At4g18070 – AT4G18070 protein, Arabidopsis thaliana

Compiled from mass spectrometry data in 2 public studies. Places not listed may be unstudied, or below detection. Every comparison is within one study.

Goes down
leaves of mature rosette of Arabidopsis thaliana; ciaf1-1 mutant vs wild type Col-0: 1.3-fold (n=2)
whole seedlings of Arabidopsis thaliana Col-0 grown 3 days in the dark; 24 h white light vs 0 h (etiolated): 2-fold (n=3)
whole seedlings of Arabidopsis thaliana Col-0 grown 3 days in the dark; 48 h white light vs 0 h (etiolated): 2.9-fold (n=3)
whole seedlings of Arabidopsis thaliana Col-0 grown 3 days in the dark; 72 h white light vs 0 h (etiolated): 2.4-fold (n=3)
whole seedlings of Arabidopsis thaliana Col-0 grown 3 days in the dark; 96 h white light vs 0 h (etiolated): 4.5-fold (n=3)